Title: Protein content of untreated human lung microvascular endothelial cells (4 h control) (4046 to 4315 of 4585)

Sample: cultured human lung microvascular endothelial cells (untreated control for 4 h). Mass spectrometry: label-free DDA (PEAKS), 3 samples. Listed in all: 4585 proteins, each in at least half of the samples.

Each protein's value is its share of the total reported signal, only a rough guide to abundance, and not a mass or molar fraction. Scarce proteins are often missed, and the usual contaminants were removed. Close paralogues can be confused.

rank	gene name	description	share (ppm)
4046	SRSF2	Serine/arginine-rich splicing factor 2	20
4047	ARFRP1	ADP-ribosylation factor-related protein 1	20
4048	MMGT1	ER membrane protein complex subunit 5	20
4049	BCL10	B-cell lymphoma/leukemia 10	20
4050	LRP10	Low-density lipoprotein receptor-related protein 10	20
4051	AGPAT3	1-acyl-sn-glycerol-3-phosphate acyltransferase gamma	20
4052	NCK2	Cytoplasmic protein NCK2	20
4053	ID1	DNA-binding protein inhibitor ID-1	20
4054	SLC26A2	Sulfate transporter	20
4055	URI1	Unconventional prefoldin RPB5 interactor 1	20
4056	MAU2	MAU2 chromatid cohesion factor homolog	19
4057	ATP2C1	Calcium-transporting ATPase type 2C member 1	19
4058	ZNF254	Zinc finger protein 254	19
4059	SRGN	Serglycin	19
4060	PPP2CB	Serine/threonine-protein phosphatase 2A catalytic subunit beta isoform	19
4061	TINAGL1	Tubulointerstitial nephritis antigen-like	19
4062	NDUFA3	NADH dehydrogenase [ubiquinone] 1 alpha subcomplex subunit 3	19
4063	PTDSS2	Phosphatidylserine synthase 2	19
4064	PUDP	Pseudouridine-5'-phosphatase	19
4065	H0Y626	B box-type domain-containing protein	19
4066	CHCHD4	Mitochondrial intermembrane space import and assembly protein 40	19
4067	HS2ST1	Heparan sulfate 2-O-sulfotransferase 1	19
4068	ACAD8	Isobutyryl-CoA dehydrogenase, mitochondrial	19
4069	NOL10	Nucleolar protein 10	19
4070	RCC1L	RCC1-like G exchanging factor-like protein	19
4071	CTNNBL1	Beta-catenin-like protein 1	19
4072	CHMP7	Charged multivesicular body protein 7	19
4073	FUT11	GDP-fucose protein O-fucosyltransferase 4	19
4074	FLYWCH2	FLYWCH family member 2	19
4075	KCTD21	BTB/POZ domain-containing protein KCTD21	19
4076	PCDHGC5	Protocadherin gamma-C5	19
4077	CLDND1	Claudin domain-containing protein 1	19
4078	MAPKAPK2	MAP kinase-activated protein kinase 2	19
4079	RNF113A	E3 ubiquitin-protein ligase RNF113A	19
4080	DBT	Lipoamide acyltransferase component of branched-chain alpha-keto acid dehydrogenase complex, mitochondrial	19
4081	SMARCB1	SWI/SNF-related matrix-associated actin-dependent regulator of chromatin subfamily B member 1	18
4082	ZFYVE21	Zinc finger FYVE domain-containing protein 21	18
4083	OGFOD3	2-oxoglutarate and iron-dependent oxygenase domain-containing protein 3	18
4084	STAT3	Signal transducer and activator of transcription 3	18
4085	COMMD6	COMM domain-containing protein 6	18
4086	PLSCR4	Phospholipid scramblase 4	18
4087	TSC22D4	TSC22 domain family protein 4	18
4088	SLC25A29	Mitochondrial basic amino acids transporter	18
4089	ADGRG1	ADGRG1 C-terminal fragment	18
4090	SMAD2	Mothers against decapentaplegic homolog 2	18
4091	FABP4	Fatty acid-binding protein, adipocyte	18
4092	MYH11	Myosin-11	18
4093	INTS10	Integrator complex subunit 10	18
4094	MAP4K4	Mitogen-activated protein kinase kinase kinase kinase 4	18
4095	BMP2K	BMP-2-inducible protein kinase	18
4096	JAG1	Protein jagged-1	18
4097	TTC4	Tetratricopeptide repeat protein 4	18
4098	RANBP3	Ran-binding protein 3	18
4099	CTDP1	RNA polymerase II subunit A C-terminal domain phosphatase	18
4100	CHD3	Chromodomain-helicase-DNA-binding protein 3	18
4101	NECTIN3	Nectin-3	18
4102	SIAE	Sialate O-acetylesterase	18
4103	CARD6	Caspase recruitment domain-containing protein 6	18
4104	ACADM	Medium-chain specific acyl-CoA dehydrogenase, mitochondrial	18
4105	TRAPPC13	Trafficking protein particle complex subunit 13	18
4106	TBC1D17	TBC1 domain family member 17	18
4107	ABCB10	ATP-binding cassette sub-family B member 10, mitochondrial	18
4108	FNBP1	Formin-binding protein 1	18
4109	DHFR	Dihydrofolate reductase	18
4110	FAM177A1	Protein FAM177A1	18
4111	CDKN1A	Cyclin-dependent kinase inhibitor 1	18
4112	CASKIN2	Caskin-2	18
4113	MTA3	Metastasis-associated protein MTA3	17
4114	MPRIP	Myosin phosphatase Rho-interacting protein	17
4115	CORO7-PAM16	Coronin	17
4116	TAGLN3	Transgelin-3	17
4117	LIX1L	LIX1-like protein	17
4118	FAR1	Fatty acyl-CoA reductase	17
4119	CAPNS2	Calpain small subunit 2	17
4120	DHODH	Dihydroorotate dehydrogenase (quinone), mitochondrial	17
4121	MFSD5	Molybdate-anion transporter	17
4122	TCP11L1	T-complex protein 11-like protein 1	17
4123	UNC13B	Protein unc-13 homolog B	17
4124	MRPL27	Large ribosomal subunit protein bL27m	17
4125	ZFPL1	Zinc finger protein-like 1	17
4126	ACACB	Acetyl-CoA carboxylase 2	17
4127	SMIM12	Small integral membrane protein 12	17
4128	PLPP3	Phospholipid phosphatase 3	17
4129	COX17	Cytochrome c oxidase copper chaperone	17
4130	NUMBL	Numb-like protein	17
4131	MYO1A	Unconventional myosin-Ia	17
4132	MAP4	Microtubule-associated protein 4	17
4133	SBF1	Myotubularin-related protein 5	17
4134	SIGMAR1	Sigma non-opioid intracellular receptor 1	17
4135	SMARCAD1	SWI/SNF-related matrix-associated actin-dependent regulator of chromatin subfamily A containing DEAD/H box 1	17
4136	LARP1B	La-related protein 1B	17
4137	FBN2	Fibrillin-2	17
4138	INTS9	Integrator complex subunit 9	17
4139	DDX50	ATP-dependent RNA helicase DDX50	17
4140	K7ERQ8	PCAF_N domain-containing protein	17
4141	YTHDF3	YTH domain-containing family protein 3	17
4142	EXOSC1	Exosome complex component CSL4	16
4143	AFDN	Afadin	16
4144	SMAP	Small acidic protein	16
4145	TNFAIP8L1	Tumor necrosis factor alpha-induced protein 8-like protein 1	16
4146	CCS	Copper chaperone for superoxide dismutase	16
4147	GTPBP10	GTP-binding protein 10	16
4148	ARHGEF15	Rho guanine nucleotide exchange factor 15	16
4149	SLC7A1	High affinity cationic amino acid transporter 1	16
4150	MRPL55	Large ribosomal subunit protein mL55	16
4151	TMEM230	Transmembrane protein 230	16
4152	EIF3I	Eukaryotic translation initiation factor 3 subunit I	16
4153	GSTM2	Glutathione S-transferase Mu 2	16
4154	SLC35B2	Adenosine 3'-phospho 5'-phosphosulfate transporter 1	16
4155	STK25	Serine/threonine-protein kinase 25	16
4156	PPP1R11	E3 ubiquitin-protein ligase PPP1R11	16
4157	KIAA1217	Sickle tail protein homolog	16
4158	UTP6	U3 small nucleolar RNA-associated protein 6 homolog	16
4159	LDAH	Lipid droplet-associated hydrolase	16
4160	CDC34	Ubiquitin-conjugating enzyme E2 R1	16
4161	CHUK	Inhibitor of nuclear factor kappa-B kinase subunit alpha	16
4162	RAC3	Ras-related C3 botulinum toxin substrate 3	16
4163	TXNRD1	Thioredoxin reductase 1, cytoplasmic	16
4164	CDYL	Chromodomain Y-like protein	16
4165	ABHD11	sn-1-specific diacylglycerol lipase ABHD11	16
4166	HAGH	Hydroxyacylglutathione hydrolase, mitochondrial	16
4167	MRPL17	Large ribosomal subunit protein bL17m	16
4168	TMEM205	Transmembrane protein 205	16
4169	SRA1	Steroid receptor RNA activator 1	16
4170	ARMC8	Armadillo repeat-containing protein 8	16
4171	B4GALT1	Beta-1,4-galactosyltransferase 1	16
4172	AASS	Alpha-aminoadipic semialdehyde synthase, mitochondrial	16
4173	HAUS4	HAUS augmin-like complex subunit 4	16
4174	FYTTD1	UAP56-interacting factor	16
4175	JAGN1	Protein jagunal homolog 1	16
4176	INTS5	Integrator complex subunit 5	15
4177	MPG	DNA-3-methyladenine glycosylase	15
4178	MX1	Interferon-induced GTP-binding protein Mx1	15
4179	FAM136A	Protein FAM136A	15
4180	SHKBP1	SH3KBP1-binding protein 1	15
4181	RAB3D	Ras-related protein Rab-3D	15
4182	PDXP	Chronophin	15
4183	PCDHGB5	Protocadherin gamma-B5	15
4184	PRKCI	Protein kinase C iota type	15
4185	PLCD1	1-phosphatidylinositol 4,5-bisphosphate phosphodiesterase delta-1	15
4186	SPAG9	C-Jun-amino-terminal kinase-interacting protein 4	15
4187	PMS2	Mismatch repair endonuclease PMS2	15
4188	RNF146	E3 ubiquitin-protein ligase RNF146	15
4189	P3H2	Prolyl 3-hydroxylase 2	15
4190	ZNF512	Zinc finger protein 512	15
4191	TMEM161A	Transmembrane protein 161A	15
4192	GMPR	GMP reductase 1	15
4193	OAS2	2'-5'-oligoadenylate synthase 2	15
4194	APIP	Methylthioribulose-1-phosphate dehydratase	15
4195	CDIPT	CDP-diacylglycerol--inositol 3-phosphatidyltransferase	15
4196	NHLRC3	NHL repeat-containing protein 3	15
4197	NSA2	Ribosome biogenesis protein NSA2 homolog	15
4198	TCEAL4	Transcription elongation factor A protein-like 4	15
4199	SLC31A1	High affinity copper uptake protein 1	15
4200	PPP1R12C	Protein phosphatase 1 regulatory subunit 12C	15
4201	ERF	ETS domain-containing transcription factor ERF	15
4202	KLC4	Kinesin light chain 4	15
4203	ABHD16A	Alpha/beta hydrolase domain-containing protein 16A	15
4204	SOX17	Transcription factor SOX-17	14
4205	CEP41	Centrosomal protein of 41 kDa	14
4206	MTPAP	Poly(A) RNA polymerase, mitochondrial	14
4207	MCC	Colorectal mutant cancer protein	14
4208	NUDT16	U8 snoRNA-decapping enzyme	14
4209	COL1A2	Collagen alpha-2(I) chain	14
4210	NAA30	N-alpha-acetyltransferase 30	14
4211	PBRM1	Protein polybromo-1	14
4212	AP3B2	AP-3 complex subunit beta	14
4213	WASHC2C	WASH complex subunit 2C	14
4214	DNAJC21	DnaJ homolog subfamily C member 21	14
4215	PCDHGA12	Protocadherin gamma-A12	14
4216	FKBP14	Peptidyl-prolyl cis-trans isomerase FKBP14	14
4217	TRIM4	E3 ubiquitin-protein ligase TRIM4	14
4218	VWF	von Willebrand factor	14
4219	TMEM128	Transmembrane protein 128	14
4220	NUDT4	Diphosphoinositol polyphosphate phosphohydrolase 2	14
4221	TSC22D1	TSC22 domain family protein 1	14
4222	UTP11	Probable U3 small nucleolar RNA-associated protein 11	14
4223	ZC2HC1A	Zinc finger C2HC domain-containing protein 1A	14
4224	NFIB	Nuclear factor 1	14
4225	SLIT2	Slit homolog 2 protein	14
4226	AAAS	Aladin	14
4227	LMBR1	Limb region 1 protein homolog	14
4228	ATP1A3	Sodium/potassium-transporting ATPase subunit alpha-3	14
4229	PPM1B	Protein phosphatase 1B	14
4230	SLC2A6	Solute carrier family 2, facilitated glucose transporter member 6	14
4231	PTRH1	Probable peptidyl-tRNA hydrolase	14
4232	CIRBP	Cold-inducible RNA-binding protein	14
4233	MRPL23	39S ribosomal protein L23, mitochondrial	14
4234	TMEM97	Sigma intracellular receptor 2	14
4235	CYBRD1	Plasma membrane ascorbate-dependent reductase CYBRD1	13
4236	TOX4	TOX high mobility group box family member 4	13
4237	INPPL1	Phosphatidylinositol 3,4,5-trisphosphate 5-phosphatase 2	13
4238	FLNB	Filamin-B	13
4239	SETD7	Histone-lysine N-methyltransferase SETD7	13
4240	SLC25A10	Mitochondrial dicarboxylate carrier	13
4241	MAGED1	Melanoma-associated antigen D1	13
4242	PTPN9	Tyrosine-protein phosphatase non-receptor type 9	13
4243	AGPAT1	1-acyl-sn-glycerol-3-phosphate acyltransferase alpha	13
4244	GORASP1	Golgi reassembly-stacking protein 1	13
4245	GPATCH8	G patch domain-containing protein 8	13
4246	HARS2	Histidine--tRNA ligase	13
4247	PUM2	Pumilio homolog 2	13
4248	LSM6	U6 snRNA-associated Sm-like protein LSm6	13
4249	CDKAL1	Threonylcarbamoyladenosine tRNA methylthiotransferase	13
4250	NCKIPSD	NCK-interacting protein with SH3 domain	13
4251	NENF	Neudesin	13
4252	NHERF1	Na(+)/H(+) exchange regulatory cofactor NHE-RF1	13
4253	ATP11A	Phospholipid-transporting ATPase IH	13
4254	IRAK4	Interleukin-1 receptor-associated kinase 4	13
4255	DAB2IP	Disabled homolog 2-interacting protein	13
4256	SUN1	SUN domain-containing protein 1	13
4257	PSMD4	26S proteasome non-ATPase regulatory subunit 4	13
4258	AP5Z1	AP-5 complex subunit zeta-1	13
4259	JUND	Transcription factor JunD	12
4260	ZFYVE1	Zinc finger FYVE domain-containing protein 1	12
4261	TRAF1	TNF receptor-associated factor 1	12
4262	LIMS2	LIM and senescent cell antigen-like-containing domain protein 2	12
4263	AGAP3	Arf-GAP with GTPase, ANK repeat and PH domain-containing protein 3	12
4264	H1-4	Histone H1.4	12
4265	MTMR12	Myotubularin-related protein 12	12
4266	TNIP1	TNFAIP3-interacting protein 1	12
4267	SCAMP4	Secretory carrier-associated membrane protein 4	12
4268	DPY30	Protein dpy-30 homolog	12
4269	RIOK3	Serine/threonine-protein kinase RIO3	12
4270	TSSC4	Protein TSSC4	12
4271	UBE2E3	Ubiquitin-conjugating enzyme E2 E3	12
4272	AVEN	Cell death regulator Aven	12
4273	POM121	Nuclear envelope pore membrane protein POM 121	12
4274	STK3	Serine/threonine-protein kinase 3	12
4275	CDK16	Cyclin-dependent kinase 16	12
4276	ARL6IP5	PRA1 family protein 3	12
4277	SRPX	Sushi repeat-containing protein SRPX	12
4278	CIB1	Calcium and integrin-binding protein 1	12
4279	NFKBIB	NF-kappa-B inhibitor beta	12
4280	TMEM181	Transmembrane protein 181	12
4281	EI24	Etoposide-induced protein 2.4 homolog	12
4282	SMC6	Structural maintenance of chromosomes protein 6	12
4283	MCOLN1	Mucolipin-1	12
4284	EIF3E	Eukaryotic translation initiation factor 3 subunit E	12
4285	AKT3	RAC-gamma serine/threonine-protein kinase	12
4286	SEC11C	Signal peptidase complex catalytic subunit SEC11	12
4287	IFIH1	Interferon-induced helicase C domain-containing protein 1	12
4288	FLI1	Friend leukemia integration 1 transcription factor	12
4289	GOLM1	Golgi membrane protein 1	12
4290	UNC119B	Protein unc-119 homolog B	12
4291	ABCB6	ATP-binding cassette sub-family B member 6	12
4292	MNAT1	CDK-activating kinase assembly factor MAT1	12
4293	NEDD9	Enhancer of filamentation 1	12
4294	ZNF346	Zinc finger protein 346	12
4295	ERCC6	DNA excision repair protein ERCC-6	12
4296	GPR89B	Golgi pH regulator B	12
4297	DUS3L	tRNA-dihydrouridine(47) synthase [NAD(P)(+)]-like	12
4298	GAPVD1	GTPase-activating protein and VPS9 domain-containing protein 1	12
4299	CD47	Leukocyte surface antigen CD47	12
4300	RNASEH2A	Ribonuclease H2 subunit A	12
4301	LMAN2L	VIP36-like protein	11
4302	IFIT3	Interferon-induced protein with tetratricopeptide repeats 3	11
4303	MPC2	Mitochondrial pyruvate carrier	11
4304	BACE2	Beta-secretase 2	11
4305	PPFIA2	Liprin-alpha-2	11
4306	TRAPPC3	Trafficking protein particle complex subunit 3	11
4307	PREPL	Prolyl endopeptidase-like	11
4308	POLD1	DNA polymerase delta catalytic subunit	11
4309	WDR55	WD repeat-containing protein 55	11
4310	H1-2	Histone H1.2	11
4311	CC2D1B	Coiled-coil and C2 domain-containing protein 1B	11
4312	ASNS	Asparagine synthetase [glutamine-hydrolyzing]	11
4313	NIPSNAP1	Protein NipSnap homolog 1	11
4314	CHM	Rab proteins geranylgeranyltransferase component A 1	11
4315	MECP2	Methyl-CpG-binding protein 2	11